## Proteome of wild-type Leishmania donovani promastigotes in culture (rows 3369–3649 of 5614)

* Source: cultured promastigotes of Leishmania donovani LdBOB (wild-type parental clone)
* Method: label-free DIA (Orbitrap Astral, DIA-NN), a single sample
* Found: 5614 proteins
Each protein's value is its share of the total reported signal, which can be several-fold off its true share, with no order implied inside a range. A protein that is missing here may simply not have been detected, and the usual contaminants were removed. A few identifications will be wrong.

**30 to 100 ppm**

| symbol | protein |
| --- | --- |
| CGC20_0830 | Hypothetical_protein_conserved |
| CGC20_1020 | 3-hydroxyacyl-ACP dehydratase, putative |
| CGC20_10895 | Hypothetical_protein_conserved |
| CGC20_1170 | Centrin, putative |
| CGC20_12120 | HpcH/HpaI aldolase/citrate lyase family protein |
| CGC20_12880 | DNA replication licensing factor MCM6 |
| CGC20_13155 | Sperm-tail PG-rich repeat family protein |
| CGC20_1490 | Hypothetical_protein_conserved |
| CGC20_17945 | Hypothetical_protein_conserved |
| CGC20_20250 | Hypothetical_protein_conserved |
| CGC20_20295 | Hypothetical_protein_conserved |
| CGC20_21980 | Ubiquitin-2 like Rad60 SUMO-like family protein |
| CGC20_22845 | tRNA N(3)-methylcytidine methyltransferase |
| CGC20_22940 | Histone deacetylase domain family protein |
| CGC20_25100 | Uncharacterized protein |
| CGC20_25885 | Hypothetical_protein_conserved |
| CGC20_26055 | 3,2-trans-enoyl-CoA isomerase, mitochondrial-like protein |
| CGC20_28265 | Large ribosomal subunit protein bL20c |
| CGC20_2860 | Hypothetical_protein_conserved |
| CGC20_28815 | Dynein light chain |
| CGC20_29950 | Mitochondrial carrier family protein |
| CGC20_30025 | WD domain, G-beta repeat family protein |
| CGC20_31185 | Hypothetical_protein_conserved |
| CGC20_32120 | Protein kinase domain family protein |
| CGC20_32575 | Hypothetical_protein_conserved |
| CGC20_34625 | Hypothetical_protein_conserved |
| CGC20_34845 | Hypothetical_protein_conserved |
| CGC20_34860 | DNA helicase |
| CGC20_36795 | Cyclophilin type peptidyl-prolyl cis-trans isomerase/CLD family protein |
| CGC20_38210 | Emp24/gp25L/p24 family/GOLD protein |
| CGC20_38430 | RNA uridylyltransferase |
| CGC20_6860 | Protein kinase domain family protein |
| CGC20_8300 | Ankyrin repeats (3 copies) family protein |
| CGC20_8625 | TATA box-binding protein-like 1 |
| CGC21_10790 | Nucleoporin (NUP54/57), putative |
| CGC21_11955 | Uncharacterized protein |
| CGC21_13455 | Las1-like family protein |
| CGC21_13725 | D-aminoacyl-tRNA deacylase |
| CGC21_14220 | Nucleoporin |
| CGC21_14550 | C2 domain family protein |
| CGC21_15170 | Uncharacterized protein |
| CGC21_15650 | CCDC81 HU domain-containing protein |
| CGC21_15665 | Uncharacterized protein |
| CGC21_15785 | Transcription elongation factor, putative |
| CGC21_16670 | Galactose oxidase, central domain family protein |
| CGC21_16725 | AAA+ ATPase domain-containing protein |
| CGC21_1715 | asparaginase |
| CGC21_17965 | Calmodulin-binding family protein |
| CGC21_18095 | Uncharacterized protein |
| CGC21_18630 | Sucrose-6-phosphate hydrolase |
| CGC21_19120 | Dynein light chain |
| CGC21_1925 | ATP diphosphohydrolase |
| CGC21_19505 | Mitogen activated protein kinase, putative |
| CGC21_20435 | Protein phosphatase 2C family protein |
| CGC21_20635 | ABC transporter family protein |
| CGC21_20875 | Cyclic nucleotide-binding domain containing protein, putative |
| CGC21_20890 | GPI transamidase component Tta1, putative |
| CGC21_21195 | Conserved oligomeric Golgi complex subunit 5 |
| CGC21_21960 | C3H1-type domain-containing protein |
| CGC21_22315 | Uncharacterized protein |
| CGC21_22845 | Uncharacterized protein |
| CGC21_22975 | Hypothetical_protein_conserved |
| CGC21_24240 | Uncharacterized protein |
| CGC21_25300 | MORN repeat family protein |
| CGC21_25410 | Malate dehydrogenase |
| CGC21_26190 | Pyroglutamyl-peptidase I (PGP), putative |
| CGC21_26595 | Elongation factor Tu GTP binding domain family protein |
| CGC21_26710 | non-specific serine/threonine protein kinase |
| CGC21_26890 | Uncharacterized protein |
| CGC21_28405 | Uncharacterized protein |
| CGC21_2990 | Uncharacterized protein |
| CGC21_30550 | GTP binding protein, putative |
| CGC21_30635 | Adenylyltransferase and sulfurtransferase MOCS3 homolog |
| CGC21_30760 | Queuosine salvage protein |
| CGC21_30785 | Kinetoplast-associated protein-like protein |
| CGC21_31660 | Integral membrane protein |
| CGC21_32325 | Protein kinase domain family protein |
| CGC21_32720 | Kinesin-like protein |
| CGC21_32725 | Uncharacterized protein |
| CGC21_32835 | Mitochondrial carrier family protein |
| CGC21_33760 | Uncharacterized protein |
| CGC21_33815 | Leucine Rich repeat family protein |
| CGC21_33930 | PD-(D/E)XK endonuclease-like domain-containing protein |
| CGC21_33955 | Kua-ubiquitin conjugating enzyme hybrid localization domain family protein |
| CGC21_34185 | Protein kinase domain family protein |
| CGC21_3455 | CNNM transmembrane domain-containing protein |
| CGC21_34710 | Peroxisomal membrane protein PEX14 |
| CGC21_34830 | Peptidyl-prolyl cis-trans isomerase |
| CGC21_35115 | cytochrome-b5 reductase |
| CGC21_35435 | Clathrin heavy chain family protein |
| CGC21_36315 | Peptidylprolyl isomerase |
| CGC21_36775 | Uncharacterized protein |
| CGC21_37815 | Sulfite exporter TauE/SafE family protein |
| CGC21_38240 | NADH dehydrogenase [ubiquinone] 1 beta subcomplex subunit 9 |
| CGC21_38545 | Ankyrin repeats (3 copies) family protein |
| CGC21_38575 | Uncharacterized protein |
| CGC21_38590 | LisH domain-containing protein |
| CGC21_5070 | Uncharacterized protein |
| CGC21_5775 | Uncharacterized protein |
| CGC21_6690 | CAF1 ribonuclease family protein |
| CGC21_6820 | NLI interacting factor-like phosphatase family protein |
| CGC21_6960 | Uncharacterized protein |
| CGC21_7340 | Uncharacterized protein |
| CGC21_7920 | Uncharacterized protein |
| CGC21_8435 | SCAMP family protein |
| CGC21_8955 | Peptidase C51 domain-containing protein |
| CGC21_9040 | Integral membrane protein |
| CGC21_9400 | DNA replication licensing factor, putative |
| Chi-1 | Chitinase |
| LDBPK_010710 | PLAC8_family_putative/Pfam:PF04749 |
| LDBPK_020050 | Uncharacterized protein |
| LDBPK_020090 | Exportin-T |
| LDBPK_020120 | RING-type domain-containing protein |
| LDBPK_030730 | TatD related DNase family protein |
| LDBPK_030860 | Uncharacterized protein |
| LDBPK_040600 | Uncharacterized protein |
| LDBPK_050430 | Calcineurin-like phosphoesterase family protein |
| LDBPK_060460 | Tetratricopeptide repeat family protein |
| LDBPK_060720 | RanBP2-type domain-containing protein |
| LDBPK_060840 | Uncharacterized protein |
| LDBPK_061100 | Fe2OG dioxygenase domain-containing protein |
| LDBPK_080160 | GPI-GlcNAc transferase complex PIG-H component conserved domain-containing protein |
| LDBPK_080850 | ribonuclease Z |
| LDBPK_081030 | Putative DUF1126 repeat-containing protein |
| LDBPK_091470 | Glycosyl hydrolase 47 family protein |
| LDBPK_091640 | Integral membrane protein |
| LDBPK_100700 | Uncharacterized protein |
| LDBPK_110020 | Endoplasmic Reticulum-Golgi Intermediate Compartment (ERGIC)/Endoplasmic reticulum vesicle transporter, putative |
| LDBPK_110070 | Uncharacterized protein |
| LDBPK_110270 | NADH-cytochrome b5 reductase-like protein |
| LDBPK_111120 | Integral membrane protein |
| LDBPK_120780 | Uncharacterized protein |
| LDBPK_141530 | WD domain, G-beta repeat family protein |
| LDBPK_150290 | Uncharacterized protein |
| LDBPK_151180 | Protein kinase, putative |
| LDBPK_151640 | Condensin subunit 1, putative |
| LDBPK_160360 | 2OG-Fe(II) oxygenase superfamily, putative |
| LDBPK_160830 | Iron-sulfur assembly protein 1, putative |
| LDBPK_160990 | Uncharacterized protein |
| LDBPK_170260 | Cilia- and flagella-associated protein 206 |
| LDBPK_171310 | MSP (Major sperm protein) domain containing protein, putative |
| LDBPK_180620 | ATP-dependent zinc metallopeptidase, putative |
| LDBPK_180880 | PPIase cyclophilin-type domain-containing protein |
| LDBPK_181320 | C3H1-type domain-containing protein |
| LDBPK_181460 | NADH-ubiquinone oxidoreductase complex I subunit, putative |
| LDBPK_191080 | Lebercilin domain-containing protein |
| LDBPK_201770 | Hypothetical_protein_conserved |
| LDBPK_210040 | Ring-box protein 1, putative |
| LDBPK_210240 | CHAT domain-containing protein |
| LDBPK_210780 | Uncharacterized protein |
| LDBPK_210790 | Uncharacterized protein |
| LDBPK_220006 | Uncharacterized protein |
| LDBPK_220820 | Uncharacterized protein |
| LDBPK_220900 | Uncharacterized protein |
| LDBPK_221330 | Mitochondrial glycoprotein, putative |
| LDBPK_230340 | tryptophan--tRNA ligase |
| LDBPK_231500 | Uncharacterized protein |
| LDBPK_231890 | Leucine Rich repeat/Leucine Rich Repeat, putative |
| LDBPK_240220 | Protein kinase, putative |
| LDBPK_240620 | DNA helicase, putative |
| LDBPK_240890 | Emp24/gp25L/p24 family/GOLD protein |
| LDBPK_241120 | RNA helicase |
| LDBPK_241270 | Uncharacterized protein |
| LDBPK_242330 | Cobalamin adenosyltransferase, putative |
| LDBPK_251100 | Uncharacterized protein |
| LDBPK_251330 | PRP38 family, putative |
| LDBPK_251620 | Protein kinase, putative |
| LDBPK_251810 | PORR domain-containing protein |
| LDBPK_260240 | Uncharacterized protein |
| LDBPK_260320 | Mitotic cyclin, putative |
| LDBPK_260660 | Qc-SNARE protein, putative |
| LDBPK_261630 | 40S ribosomal protein S33, putative |
| LDBPK_270360 | RNA binding protein, putative |
| LDBPK_270570 | UBA domain-containing protein |
| LDBPK_271270 | Uncharacterized protein |
| LDBPK_271710 | Glycosomal phosphoenolpyruvate carboxykinase, putative |
| LDBPK_271870 | Dpy-30 motif family protein |
| LDBPK_280940 | DNA replication licensing factor MCM2 |
| LDBPK_281820 | Uncharacterized protein |
| LDBPK_282110 | Uncharacterized protein |
| LDBPK_290210 | SNF2 family N-terminal domain/Helicase conserved C-terminal domain containing protein, putative |
| LDBPK_291300 | Uncharacterized protein |
| LDBPK_291990 | Uncharacterized protein |
| LDBPK_292160 | Uncharacterized protein |
| LDBPK_300360 | Transmembrane 9 superfamily member |
| LDBPK_300480 | Uncharacterized protein |
| LDBPK_300970 | HECT-type E3 ubiquitin transferase |
| LDBPK_303110 | tRNA (guanine(9)-N(1))-methyltransferase |
| LDBPK_303300 | RNA helicase |
| LDBPK_310570 | Uncharacterized protein |
| LDBPK_312970 | Hypothetical_protein_conserved |
| LDBPK_320140 | Armadillo/beta-catenin-like repeat family protein |
| LDBPK_322810 | Kinteoplast poly(A) polymerase complex 1 subunit, putative |
| LDBPK_322820 | Hypothetical_protein_conserved |
| LDBPK_322840 | Mitochondrial RNA binding protein |
| LDBPK_323520 | CYC2-like cyclin, putative |
| LDBPK_323540 | Uncharacterized protein |
| LDBPK_332250 | Uncharacterized protein |
| LDBPK_333010 | Uncharacterized protein |
| LDBPK_340690 | ATP-binding cassette protein subfamily C, member 8, putative |
| LDBPK_341850 | Uncharacterized protein |
| LDBPK_341940 | Uncharacterized protein |
| LDBPK_342510 | WD_domain_G-beta_repeat_putative/Pfam:PF00400 |
| LDBPK_350630 | Nup53/35/40-type RNA recognition motif containing protein, putative |
| LDBPK_350640 | Beta-fructofuranosidase, putative |
| LDBPK_352280 | Uncharacterized protein |
| LDBPK_353000 | PPR repeat family protein |
| LDBPK_353180 | Dynein light chain |
| LDBPK_353800 | Cullin family, putative |
| LDBPK_354150 | Splicing factor 3B subunit 10 (SF3b10), putative |
| LDBPK_360670 | DNAJ protein-like protein |
| LDBPK_361460 | Cilia- and flagella-associated protein 36 |
| LDBPK_361820 | Uncharacterized protein |
| LDBPK_362110 | Uncharacterized protein |
| LDBPK_363000 | Hypothetical_protein_conserved |
| LDBPK_364080 | Hypothetical_protein_conserved |
| LDBPK_364360 | Dynein regulatory complex protein 9 |
| LDBPK_364900 | Uncharacterized protein |
| LDBPK_365440 | WD domain, G-beta repeat family protein |
| LDBPK_365890 | Cyclin, N-terminal domain family protein |
| LDBPK_365960 | Defective in cullin neddylation protein |
| LDBPK_366050 | Uncharacterized protein |
| LDBPK_367040 | EF-hand domain-containing protein |

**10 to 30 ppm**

| gene name | protein |
| --- | --- |
| CGC20_11940 | Hypothetical predicted multipass transmembrane protein |
| CGC20_1580 | Homoserine dehydrogenase |
| CGC20_26525 | Peptide chain release factor 1, mitochondrial, putative |
| CGC20_29570 | GPI transamidase component Tta2, putative |
| CGC20_30555 | Hypothetical_protein_conserved |
| CGC20_32675 | Hypothetical_protein_conserved |
| CGC20_38970 | Hypothetical_protein_conserved |
| CGC20_9190 | Hypothetical_protein_conserved |
| CGC21_0915 | Major Facilitator Superfamily protein |
| CGC21_10900 | 3'-5' exonuclease family protein |
| CGC21_11115 | Aminopeptidase, putative |
| CGC21_12410 | Transmembrane protein |
| CGC21_12960 | HECT domain-containing protein |
| CGC21_13645 | Glycerophosphoryl diester phosphodiesterase family protein |
| CGC21_15385 | Integral membrane protein |
| CGC21_16755 | General transcription and DNA repair factor IIH helicase subunit XPD |
| CGC21_17210 | SET domain containing protein, putative |
| CGC21_17225 | SET domain containing protein, putative |
| CGC21_22855 | Uncharacterized protein |
| CGC21_22965 | Conserved oligomeric Golgi complex subunit 8 |
| CGC21_24885 | Uncharacterized protein |
| CGC21_25580 | WD domain, G-beta repeat family protein |
| CGC21_26855 | rRNA maturation factor YbeY |
| CGC21_28075 | Uncharacterized protein |
| CGC21_29255 | Integral membrane protein |
| CGC21_29705 | DUF1736 domain-containing protein |
| CGC21_30975 | TatD related DNase family protein |
| CGC21_32940 | SET domain containing protein, putative |
| CGC21_36025 | EF-hand domain-containing protein |
| CGC21_38335 | Uncharacterized protein |
| CGC21_5195 | Uncharacterized protein |
| CGC21_6955 | SpoU rRNA Methylase family protein |
| LDBPK_040520 | Uncharacterized protein |
| LDBPK_041240 | Uncharacterized protein |
| LDBPK_060390 | Uncharacterized protein |
| LDBPK_080880 | Uncharacterized protein |
| LDBPK_100290 | Exonuclease, putative |
| LDBPK_120065 | Minichromosome loss protein Mcl1 middle region domain-containing protein |
| LDBPK_150940 | inositol-phosphate phosphatase |
| LDBPK_151330 | MGT1 magnesium transporter |
| LDBPK_240910 | DNA polymerase theta (Polymerase domain only), putative |
| LDBPK_250950 | Histone RNA hairpin-binding protein RNA-binding domain-containing protein |
| LDBPK_251860 | ATP-grasp domain family protein |
| LDBPK_260560 | Spliced leader RNA PSE-promoter transcription factor, putative |
| LDBPK_260680 | sphingosine kinase |
| LDBPK_321020 | Calpain-like cysteine peptidase, putative |
| LDBPK_323240 | Roc domain-containing protein |
| LDBPK_323380 | Mitochondrial RNA binding protein, putative |
| LDBPK_323670 | RNA-binding, protein, putative |
| LDBPK_341640 | Kinesin, putative |
| LDBPK_341810 | Hypothetical_protein_conserved |
| LDBPK_342040 | Dynamin family/50S ribosome-binding GTPase, putative |
| LDBPK_343560 | Actin-like protein, putative |
| LDBPK_343940 | Non-specific serine/threonine protein kinase |
| LDBPK_352360 | Hypothetical_protein_conserved |
| LDBPK_352830 | Transporter-like protein |
| LDBPK_363180 | Clathrin coat assembly protein-like protein |
| LDBPK_364700 | Amino acid transporter, putative |